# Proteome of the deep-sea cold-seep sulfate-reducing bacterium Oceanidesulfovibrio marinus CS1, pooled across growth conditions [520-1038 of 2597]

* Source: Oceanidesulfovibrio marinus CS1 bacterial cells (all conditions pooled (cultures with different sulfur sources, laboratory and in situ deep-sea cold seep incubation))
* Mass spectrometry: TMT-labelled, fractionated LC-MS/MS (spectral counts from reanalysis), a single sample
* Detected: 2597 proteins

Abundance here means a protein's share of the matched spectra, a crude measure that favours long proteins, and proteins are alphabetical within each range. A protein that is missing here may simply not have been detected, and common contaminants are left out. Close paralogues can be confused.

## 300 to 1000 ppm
gene	description
A0A6P1ZC88	Universal stress protein
argF	Ornithine carbamoyltransferase
argJ	Arginine biosynthesis bifunctional protein ArgJ
aroC	Chorismate synthase
aroE	Shikimate dehydrogenase (NADP(+))
betB	Betaine-aldehyde dehydrogenase
cas7c	Type I-C CRISPR-associated protein Cas7/Csd2
casA	Type I-E CRISPR-associated protein Cse1/CasA
cbiE	Bifunctional cobalt-precorrin-7 (C(5))-methyltransferase/cobalt-precorrin-6B (C(15))-methyltransferase
clpV	Type VI secretion system ATPase TssH
dapF	Diaminopimelate epimerase
ddl	D-alanine--D-alanine ligase
der	GTPase Der
dnaB	Replicative DNA helicase
dnaJ	Chaperone protein DnaJ
DQK91_00320	Flagellin
DQK91_00410	M1 family peptidase
DQK91_00545	HDOD domain-containing protein
DQK91_00585	cysteine synthase
DQK91_00805	ABC transporter substrate-binding protein
DQK91_00995	Electron transfer flavoprotein subunit alpha
DQK91_01115	Response regulator
DQK91_01455	TolC family protein
DQK91_01465	AcrB/AcrD/AcrF family protein
DQK91_01625	Sigma-54-dependent Fis family transcriptional regulator
DQK91_01705	General secretion pathway protein GspE
DQK91_01920	HD domain-containing protein
DQK91_02230	Uncharacterized protein
DQK91_02325	ABC transporter substrate-binding protein
DQK91_02570	MmgE/PrpD family protein
DQK91_02610	C4-dicarboxylate ABC transporter substrate-binding protein
DQK91_02660	Aldo/keto reductase
DQK91_03035	Ferritin
DQK91_03085	Uncharacterized protein
DQK91_03185	Riboflavin biosynthesis protein
DQK91_03270	Homocysteine biosynthesis enzyme sulfur-incorporation domain-containing protein
DQK91_03350	Phenylacetate-coenzyme A ligase
DQK91_03505	Penicillin-binding protein 1A
DQK91_03770	Integration host factor subunit alpha
DQK91_03820	HD family phosphohydrolase
DQK91_03960	histidine kinase
DQK91_04125	Chromosome partitioning protein ParB
DQK91_04195	2-oxoacid:ferredoxin oxidoreductase subunit gamma
DQK91_04285	Sigma-54-dependent Fis family transcriptional regulator
DQK91_04380	Rho termination factor, N-terminal domain
DQK91_04480	Bacterioferritin
DQK91_04520	Osmotically inducible protein OsmC
DQK91_04695	Response regulator
DQK91_04785	Thioredoxin reductase
DQK91_04830	IMP cyclohydrolase
DQK91_04860	Universal stress protein
DQK91_04905	Anti-sigma factor antagonist
DQK91_05260	Leucine-binding protein domain-containing protein
DQK91_05365	Methyltransferase type 11 domain-containing protein
DQK91_05370	ABC transporter domain-containing protein
DQK91_05615	Lrp/AsnC family transcriptional regulator
DQK91_06120	UDP-glucuronate decarboxylase
DQK91_06255	CBS domain-containing protein
DQK91_06340	GAF domain-containing protein
DQK91_06345	Uncharacterized protein
DQK91_06460	Uncharacterized protein
DQK91_06515	DNA-binding protein
DQK91_06720	Chemotaxis protein CheW
DQK91_06850	Outer membrane protein assembly factor BamD
DQK91_06875	Uncharacterized protein
DQK91_07095	NAD(P)/FAD-dependent oxidoreductase
DQK91_07130	ACT domain-containing protein
DQK91_07230	Response regulator
DQK91_07260	N-acetyltransferase
DQK91_07535	Taurine--pyruvate aminotransferase
DQK91_07560	Transporter
DQK91_07770	Glycosyltransferase family 2 protein
DQK91_07830	Universal stress protein
DQK91_07995	HTH gntR-type domain-containing protein
DQK91_08150	PSP1 C-terminal domain-containing protein
DQK91_08250	Uncharacterized protein
DQK91_08270	SPOR domain-containing protein
DQK91_08275	Methyl-accepting chemotaxis protein
DQK91_08325	MCE family protein
DQK91_08335	diguanylate cyclase
DQK91_08370	Glycosyltransferase
DQK91_08460	TetR/AcrR family transcriptional regulator
DQK91_08575	P22 coat protein-gene protein 5
DQK91_08680	Chemotaxis protein CheR
DQK91_08705	General secretion pathway protein GspE
DQK91_08710	Hemerythrin
DQK91_09090	Sensory/regulatory protein RpfC
DQK91_09145	Metal-dependent phosphohydrolase
DQK91_09150	NYN domain-containing protein
DQK91_09240	Sensory/regulatory protein RpfC
DQK91_09315	HU family DNA-binding protein
DQK91_09460	Translocation protein TolB
DQK91_09475	Epoxyqueuosine reductase
DQK91_09495	AarF/ABC1/UbiB kinase family protein
DQK91_09835	Rhodanese domain-containing protein
DQK91_09845	ABC transporter ATP-binding protein
DQK91_09885	histidine kinase
DQK91_10055	VOC domain-containing protein
DQK91_10095	Aminopeptidase
DQK91_10115	tRNA (adenine(58)-N(1))-methyltransferase TrmI
DQK91_10165	Nucleoid-associated protein DQK91_10165
DQK91_10480	Sigma-54-dependent Fis family transcriptional regulator
DQK91_10485	L-lactate permease
DQK91_10590	Uncharacterized protein
DQK91_10765	Oxidoreductase
DQK91_10835	DNA 3'-5' helicase
DQK91_10895	Flavodoxin family protein
DQK91_11135	ABC transporter ATP-binding protein
DQK91_11385	XdhC family protein
DQK91_11520	NUDIX hydrolase
DQK91_11565	ABC transporter substrate-binding protein
DQK91_11590	DUF4198 domain-containing protein
DQK91_11650	DNA-binding response regulator
DQK91_12040	DUF465 domain-containing protein
DQK91_12090	C4-dicarboxylate ABC transporter substrate-binding protein
DQK91_12130	Chemotaxis protein
DQK91_12515	GAK system XXXCH domain-containing protein
DQK91_12530	Phosphate uptake regulator PhoU
DQK91_12570	Amino acid ABC transporter ATP-binding protein
DQK91_12700	Response regulator
DQK91_12760	Putative sulfate exporter family transporter
DQK91_12820	DNA-binding response regulator
DQK91_12875	protein-glutamate O-methyltransferase
DQK91_12890	Response regulator
DQK91_13010	ABC transporter ATP-binding protein
DQK91_13030	Tetratricopeptide repeat protein
DQK91_13085	Phosphoenolpyruvate carboxykinase
DQK91_13175	Uncharacterized protein
DQK91_13285	biotin carboxylase
DQK91_13340	Bifunctional (P)ppGpp synthetase/guanosine-3',5'-bis(Diphosphate) 3'-pyrophosphohydrolase
DQK91_13840	HU family DNA-binding protein
DQK91_13875	Chemotaxis protein
DQK91_14025	Aldehyde ferredoxin oxidoreductase
DQK91_14095	Uncharacterized protein
DQK91_14280	Xanthine dehydrogenase family protein subunit M
DQK91_14530	ATP-dependent RecD-like DNA helicase
DQK91_14545	Molybdopterin-guanine dinucleotide biosynthesis protein MobB
DQK91_14915	Glutaredoxin family protein
DQK91_15020	Tetratricopeptide repeat protein
DQK91_15215	MobA-like NTP transferase domain-containing protein
DQK91_15225	Glycerophosphoryl diester phosphodiesterase
DQK91_15325	4Fe-4S Mo/W bis-MGD-type domain-containing protein
DQK91_15390	Histidine kinase
DQK91_15395	HDOD domain-containing protein
DQK91_15505	Hydroxyacid dehydrogenase
DQK91_15545	Response regulator
DQK91_15550	Chemotaxis protein CheX
DQK91_15570	MBL fold metallo-hydrolase
DQK91_15625	DUF4892 domain-containing protein
DQK91_16210	ABC transporter substrate-binding protein
DQK91_16265	Uncharacterized protein
DQK91_16365	Hydrogenase iron-sulfur subunit
DQK91_16685	histidine kinase
DQK91_16700	TRAP transporter substrate-binding protein
DQK91_16755	Alpha-ketoacid dehydrogenase subunit beta
DQK91_16805	ABC transporter
DQK91_16810	ABC transporter ATP-binding protein
DQK91_16940	Chemotaxis protein
DQK91_16945	TolC family protein
DQK91_17280	(4Fe-4S)-binding protein
DQK91_17285	(4Fe-4S)-binding protein
DQK91_17345	Cytochrome C
DQK91_17545	Tetratricopeptide repeat protein
DQK91_17610	Hydrolase
DQK91_17730	LemA family protein
DQK91_17735	DUF2207 domain-containing protein
DQK91_17765	Uncharacterized protein
DQK91_17845	Sigma-54-dependent Fis family transcriptional regulator
DQK91_17960	C4-dicarboxylate ABC transporter
DQK91_18085	4Fe-4S ferredoxin
DQK91_18570	Uncharacterized protein
DQK91_18680	Methyltransferase domain-containing protein
DQK91_19310	DNA-binding transcriptional regulator NtrC
DQK91_19340	Phosphoenolpyruvate synthase
DQK91_19385	Sigma-54-dependent Fis family transcriptional regulator
DQK91_19390	histidine kinase
DQK91_19610	Tetratricopeptide repeat protein
DQK91_19915	Phosphate starvation-inducible protein PhoH
DQK91_20155	Response regulator
DQK91_20225	Sigma-54-dependent Fis family transcriptional regulator
DQK91_20235	Sensory/regulatory protein RpfC
DQK91_20355	Polysaccharide export protein
DQK91_20480	4-phospho-D-threonate 3-dehydrogenase
DQK91_20635	Tetratricopeptide repeat protein
DQK91_20705	Threonine aldolase
DQK91_20835	diguanylate cyclase
DQK91_20850	Uncharacterized protein
DQK91_21065	Chemotaxis protein
DQK91_21500	Succinate--CoA ligase subunit alpha
DQK91_21625	Fe-S-containing hydro-lyase
DQK91_21635	succinate dehydrogenase
DQK91_21730	4Fe-4S dicluster domain-containing protein
DQK91_21740	Hydrogenase
DQK91_21755	Uncharacterized protein
DQK91_23480	F0F1 ATP synthase subunit beta
dxs	1-deoxy-D-xylulose-5-phosphate synthase
E8L03_00025	Aminotransferase class V-fold PLP-dependent enzyme
E8L03_00480	ABC transporter substrate-binding protein
E8L03_00545	Uncharacterized protein
E8L03_00690	ABC transporter substrate-binding protein
E8L03_00775	NUDIX hydrolase
E8L03_00835	SpoIID/LytB domain-containing protein
E8L03_01180	mannose-1-phosphate guanylyltransferase
E8L03_01530	SDR family oxidoreductase
E8L03_01560	DUF2336 domain-containing protein
E8L03_01605	histidine kinase
E8L03_01685	Polysaccharide chain length determinant protein, PEP-CTERM locus subfamily
E8L03_01730	Xanthine dehydrogenase family protein molybdopterin-binding subunit
E8L03_02130	Methyltransferase domain-containing protein
E8L03_02305	Aminopeptidase P family protein
E8L03_02310	CoA-binding protein
E8L03_02540	GTP-binding protein HSR1
E8L03_02975	Right-handed parallel beta-helix repeat-containing protein
E8L03_03125	Molybdopterin oxidoreductase
E8L03_03400	Phosphoribosylformylglycinamidine synthase subunit PurQ
E8L03_03620	PRC-barrel domain containing protein
E8L03_03635	PAS domain-containing protein
E8L03_03875	PEGA domain-containing protein
E8L03_03990	Glycosyltransferase family 4 protein
E8L03_04145	DUF883 domain-containing protein
E8L03_04345	histidine kinase
E8L03_04350	protein-glutamate O-methyltransferase
E8L03_04460	Tetratricopeptide repeat protein
E8L03_04505	M23 family metallopeptidase
E8L03_04595	CarD family transcriptional regulator
E8L03_04855	Tetratricopeptide repeat protein
E8L03_04875	KAP NTPase domain-containing protein
E8L03_04975	Penicillin acylase family protein
E8L03_05120	YgeY family selenium metabolism-linked hydrolase
E8L03_05290	Glucan biosynthesis protein D
E8L03_05300	DNA repair protein RecN
E8L03_05490	DUF342 domain-containing protein
E8L03_05495	Glycosyltransferase family 2 protein
E8L03_05590	Trehalose 6-phosphate synthase
E8L03_05645	HD domain-containing protein
E8L03_05770	DNA 3'-5' helicase
E8L03_05775	PD-(D/E)XK nuclease family protein
E8L03_06360	DUF814 domain-containing protein
E8L03_06430	YcaO domain-containing protein
E8L03_06920	Glycoside hydrolase
E8L03_07065	histidine kinase
E8L03_07090	TRAP transporter substrate-binding protein
E8L03_07150	Hydrogenase
E8L03_07195	Arylsulfatase
E8L03_07430	ADP-ribosylglycohydrolase family protein
E8L03_07495	Aminotransferase
E8L03_07715	Paraslipin
E8L03_08020	Molybdopterin oxidoreductase family protein
E8L03_08220	Xanthine dehydrogenase family protein molybdopterin-binding subunit
E8L03_08410	Molybdopterin adenylyltransferase
E8L03_08510	HAMP domain-containing protein
E8L03_08670	Class I SAM-dependent methyltransferase
E8L03_08695	Uncharacterized protein
E8L03_08715	P-type Zn(2+) transporter
E8L03_08735	histidine kinase
E8L03_08820	Aminodeoxychorismate lyase
E8L03_08870	SagB/ThcOx family dehydrogenase
E8L03_09030	ATP-binding cassette domain-containing protein
E8L03_09070	HAMP domain-containing protein
E8L03_09110	histidine kinase
E8L03_09590	Nitrilase
E8L03_09785	Efflux RND transporter periplasmic adaptor subunit
E8L03_09815	ABC transporter substrate-binding protein
E8L03_09840	Phenylacetate-coenzyme A ligase
E8L03_09995	Uncharacterized protein
E8L03_10040	NAD(P)-dependent oxidoreductase
E8L03_10135	Glutamate decarboxylase
E8L03_10270	Polyprenyl synthetase family protein
E8L03_10575	histidine kinase
E8L03_10765	Asparagine synthetase domain-containing protein
E8L03_10895	Site-specific DNA-methyltransferase
E8L03_10940	Alpha-hydroxy-acid oxidizing protein
E8L03_10945	histidine kinase
E8L03_11030	FAD-dependent oxidoreductase
E8L03_11155	Methyltransferase
E8L03_11170	SDR family oxidoreductase
E8L03_11380	PPM-type phosphatase domain-containing protein
E8L03_11520	Aldehyde dehydrogenase
E8L03_11675	Mannitol dehydrogenase family protein
E8L03_11715	CobW/HypB/UreG nucleotide-binding domain-containing protein
E8L03_11735	Flotillin family protein
E8L03_11755	Efflux RND transporter periplasmic adaptor subunit
E8L03_11760	Multidrug efflux RND transporter permease subunit
E8L03_11955	succinate dehydrogenase
E8L03_11995	Sigma-54-dependent Fis family transcriptional regulator
E8L03_12010	Heterodisulfide reductase subunit B
E8L03_12225	Efflux RND transporter permease subunit
E8L03_12295	Chemotaxis protein CheV
E8L03_12360	Cytosolic protein
E8L03_12600	Sigma-54-dependent Fis family transcriptional regulator
E8L03_12605	histidine kinase
E8L03_12935	Tetratricopeptide repeat protein
E8L03_13010	Glycosyltransferase family 4 protein
E8L03_13075	Glycosyltransferase
E8L03_13145	Malate dehydrogenase
E8L03_13425	indole-3-glycerol-phosphate synthase
E8L03_13500	ABC transporter ATP-binding protein
E8L03_13590	Universal stress protein
E8L03_13600	RNB domain-containing ribonuclease
E8L03_14230	RNA methyltransferase
E8L03_14455	Chromosomal replication initiator protein DnaA
E8L03_14545	Dynamin family protein
E8L03_14580	Hydantoinase B/oxoprolinase family protein
E8L03_14755	Sigma-54-dependent Fis family transcriptional regulator
E8L03_14865	Citramalate synthase
E8L03_14870	DegT/DnrJ/EryC1/StrS family aminotransferase
E8L03_14915	Translocation and assembly module TamB C-terminal domain-containing protein
E8L03_14950	NADH-quinone oxidoreductase subunit C
E8L03_15115	dITP/XTP pyrophosphatase
E8L03_15230	Fructose-bisphosphate aldolase
E8L03_15590	Bifunctional acetate--CoA ligase family protein/GNAT family N-acetyltransferase
E8L03_15905	Sigma-54-dependent Fis family transcriptional regulator
E8L03_15910	histidine kinase
E8L03_16020	Ribonucleoside triphosphate reductase
E8L03_16125	Multidrug efflux RND transporter permease subunit
E8L03_16160	HAMP domain-containing protein
E8L03_16190	Bacteriohemerythrin
E8L03_16655	Acyl-CoA synthetase
E8L03_16670	AMP-binding protein
E8L03_16745	Cupin domain-containing protein
E8L03_16795	GyrI-like domain-containing protein
E8L03_17315	Sigma-54-dependent Fis family transcriptional regulator
E8L03_17435	Tetratricopeptide repeat protein
E8L03_17850	Aminoglycoside phosphotransferase family protein
E8L03_17895	Dienelactone hydrolase domain-containing protein
E8L03_17935	histidine kinase
E8L03_18270	Aminopeptidase P family protein
E8L03_18340	Citrate synthase
E8L03_18390	histidine kinase
E8L03_18395	protein-glutamate O-methyltransferase
E8L03_18535	histidine kinase
E8L03_18590	AcrB/AcrD/AcrF family protein
E8L03_18635	Glycine betaine ABC transporter substrate-binding protein
E8L03_19255	Alanine--glyoxylate aminotransferase family protein
E8L03_19320	Mucoidy inhibitor MuiA family protein
E8L03_19445	Uncharacterized protein
E8L03_19560	Ferrous iron transport protein A
E8L03_19595	histidine kinase
E8L03_19825	4Fe-4S ferredoxin
E8L03_19855	histidine kinase
E8L03_20030	histidine kinase
E8L03_20150	histidine kinase
E8L03_20155	Sigma-54-dependent Fis family transcriptional regulator
E8L03_20180	Polysaccharide export outer membrane protein
E8L03_20330	histidine kinase
E8L03_20450	PilZ domain-containing protein
E8L03_20610	Mandelate racemase/muconate lactonizing enzyme family protein
E8L03_20615	PAS domain S-box protein
era	GTPase Era
fabH	Beta-ketoacyl-[acyl-carrier-protein] synthase III
flgK	Flagellar hook-associated protein 1
fliG	Flagellar motor switch protein FliG
fliM	Flagellar motor switch protein FliM
ftsZ	Cell division protein FtsZ
galE	UDP-glucose 4-epimerase
gcvT	aminomethyltransferase
glcB	Malate synthase G
glgA	Glycogen synthase
glgE	Alpha-1,4-glucan:maltose-1-phosphate maltosyltransferase
glgX	Glycogen debranching enzyme GlgX
glpA	Glycerol-3-phosphate dehydrogenase
glpK	Glycerol kinase
glyA	Serine hydroxymethyltransferase
gmd	GDP-mannose 4,6-dehydratase
hemC	Porphobilinogen deaminase
hflC	Protein HflC
hisA	1-(5-phosphoribosyl)-5-[(5-phosphoribosylamino)methylideneamino] imidazole-4-carboxamide isomerase
hisF	Imidazole glycerol phosphate synthase subunit HisF
hisH	Imidazole glycerol phosphate synthase subunit HisH
hybD	HyaD/HybD family hydrogenase maturation endopeptidase
hypD	Hydrogenase formation protein HypD
ldh	L-lactate dehydrogenase
lepA	Elongation factor 4
lpoB	Penicillin-binding protein activator LpoB
malQ	4-alpha-glucanotransferase
mnmG	tRNA uridine 5-carboxymethylaminomethyl modification enzyme MnmG
modA	Molybdate ABC transporter substrate-binding protein
mtnA	Methylthioribose-1-phosphate isomerase
murA	UDP-N-acetylglucosamine 1-carboxyvinyltransferase
murD	UDP-N-acetylmuramoylalanine--D-glutamate ligase
murF	UDP-N-acetylmuramoyl-tripeptide--D-alanyl-D-alanine ligase
mutS	DNA mismatch repair protein MutS
nadE	Glutamine-dependent NAD(+) synthetase
nikA	Nickel ABC transporter, nickel/metallophore periplasmic binding protein
nnrE	Bifunctional NAD(P)H-hydrate repair enzyme
nuoG	NADH-quinone oxidoreductase
panB	3-methyl-2-oxobutanoate hydroxymethyltransferase
panC	Pantothenate synthetase
pilQ	Type IV pilus secretin PilQ
plsX	Phosphate acyltransferase
prfA	Peptide chain release factor 1
prfB	Peptide chain release factor 2
proB	Glutamate 5-kinase
proV	Glycine betaine/L-proline ABC transporter ATP-binding protein ProV
ptsP	Phosphoenolpyruvate-protein phosphotransferase
purM	Phosphoribosylformylglycinamidine cyclo-ligase
pyk	Pyruvate kinase
pyrB	Aspartate carbamoyltransferase
pyrG	CTP synthase
raiA	Ribosome hibernation promoting factor
rfaE1	D-glycero-beta-D-manno-heptose-7-phosphate kinase
rfbC	dTDP-4-dehydrorhamnose 3,5-epimerase
rlmD	23S rRNA (Uracil(1939)-C(5))-methyltransferase RlmD
rplM	Large ribosomal subunit protein uL13
rplO	Large ribosomal subunit protein uL15
rplQ	Large ribosomal subunit protein bL17
rplS	Large ribosomal subunit protein bL19
rplU	Large ribosomal subunit protein bL21
rplW	Large ribosomal subunit protein uL23
rplY	Large ribosomal subunit protein bL25
rpsE	Small ribosomal subunit protein uS5
rpsG	Small ribosomal subunit protein uS7
rpsM	Small ribosomal subunit protein uS13
rpsQ	Small ribosomal subunit protein uS17
rsfS	Ribosomal silencing factor RsfS
secF	Protein-export membrane protein SecF
secY	Protein translocase subunit SecY
selB	Selenocysteine-specific elongation factor
sigA	RNA polymerase sigma factor SigA
treS	Maltokinase
tyrS	Tyrosine--tRNA ligase
vorB	3-methyl-2-oxobutanoate dehydrogenase subunit VorB
wrbA	NAD(P)H:quinone oxidoreductase
yajC	Sec translocon accessory complex subunit YajC
ychF	Ribosome-binding ATPase YchF
ygbF	Tol-pal system protein YbgF
yidC	Membrane protein insertase YidC

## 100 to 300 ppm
gene_name	name
alr	Alanine racemase
argB	Acetylglutamate kinase
atpC	ATP synthase epsilon chain
cobT	Nicotinate-nucleotide--dimethylbenzimidazole phosphoribosyltransferase
DQK91_01425	Anti-sigma factor antagonist
DQK91_01500	Methyl-accepting chemotaxis sensory transducer with Cache sensor
DQK91_01955	HD domain-containing protein
DQK91_02305	Uncharacterized protein
DQK91_02595	Transcriptional regulator
DQK91_03435	NADH-quinone oxidoreductase subunit M
DQK91_03845	HTH merR-type domain-containing protein
DQK91_04990	Adenylate cyclase class-I N-terminal domain-containing protein
DQK91_05575	quinolinate synthase
DQK91_06290	Flavodoxin family protein
DQK91_06925	CBS domain-containing protein
DQK91_06955	Biotin--[acetyl-CoA-carboxylase] ligase
DQK91_07210	DUF190 domain-containing protein
DQK91_07275	RNA polymerase sigma factor
DQK91_07970	D-lactate dehydrogenase (cytochrome)
DQK91_08530	Glucan biosynthesis protein D
DQK91_08585	Uncharacterized protein
DQK91_08895	Phosphate ABC transporter substrate-binding protein
DQK91_09810	AAA family ATPase
DQK91_09890	Integration host factor subunit beta
DQK91_11710	diguanylate cyclase
DQK91_12955	Porin family protein
DQK91_14080	Chemotaxis protein CheW
DQK91_14310	Universal stress protein
DQK91_14320	TlpA family protein disulfide reductase
DQK91_14345	Flagellar biosynthesis protein FlgA
DQK91_14720	DUF4392 domain-containing protein
DQK91_14955	HEPN domain-containing protein
DQK91_15015	Molybdopterin synthase catalytic subunit
DQK91_15115	Cyclic nucleotide-binding protein
DQK91_15645	Efflux RND transporter periplasmic adaptor subunit
DQK91_16385	4Fe-4S dicluster domain-containing protein
DQK91_17175	Nicotinate phosphoribosyltransferase
DQK91_17245	Acetoin utilization protein
DQK91_17305	PAS domain S-box-containing protein
DQK91_17330	RsbT co-antagonist protein RsbRD N-terminal domain-containing protein
DQK91_18305	corrinoid adenosyltransferase
DQK91_18385	Copper-translocating P-type ATPase
DQK91_20295	Chemotaxis protein
DQK91_20370	Alpha/beta hydrolase
DQK91_21055	Trypsin-like peptidase domain-containing protein
DQK91_21260	Response regulator
DQK91_21330	CRISPR-associated helicase/endonuclease Cas3
E8L03_01910	GAF domain-containing protein
E8L03_04360	diguanylate cyclase
E8L03_04630	PLP-dependent aminotransferase family protein
E8L03_04890	Flavodoxin family protein
E8L03_05095	Glycoside hydrolase family 15 protein
E8L03_05545	UDP:flavonoid glycosyltransferase YjiC, YdhE family
E8L03_05595	ABC transporter ATP-binding protein
E8L03_06070	NAD(P)/FAD-dependent oxidoreductase
E8L03_06080	TolA protein
E8L03_06380	Trehalose-binding protein
E8L03_08680	MoxR family ATPase
E8L03_08765	Phosphoribosyltransferase
E8L03_09060	Alpha/beta hydrolase
E8L03_10030	histidine kinase
E8L03_10130	BMP family ABC transporter substrate-binding protein
E8L03_10905	TraR/DksA family transcriptional regulator
E8L03_11200	NAD(P)/FAD-dependent oxidoreductase
E8L03_11725	Pyridoxamine 5'-phosphate oxidase family protein
E8L03_12615	DJ-1/PfpI family protein
E8L03_13095	Radical SAM protein
E8L03_13655	SDR family oxidoreductase
E8L03_14715	Glycosyltransferase
E8L03_14910	Autotransporter secretion outer membrane protein TamA
E8L03_15310	Uncharacterized protein
E8L03_17180	histidine kinase
E8L03_18145	Tetratricopeptide repeat protein
E8L03_18290	General secretion pathway protein GspE
E8L03_19340	Mechanosensitive ion channel family protein
E8L03_19535	ABC transporter substrate-binding protein
E8L03_19755	histidine kinase
E8L03_20535	ABC transporter substrate-binding protein
E8L03_20630	Altronate dehydratase
hemA	Glutamyl-tRNA reductase
hflX	GTPase HflX
hisD	Histidinol dehydrogenase
ispG	4-hydroxy-3-methylbut-2-en-1-yl diphosphate synthase (flavodoxin)
khpB	RNA-binding protein KhpB
msrB	Multifunctional fusion protein
rplK	Large ribosomal subunit protein uL11
rpsK	Small ribosomal subunit protein uS11
rpsS	Small ribosomal subunit protein uS19
selD	Selenide, water dikinase
tolQ	Protein TolQ
trpB	Tryptophan synthase beta chain
xylB	Xylulose kinase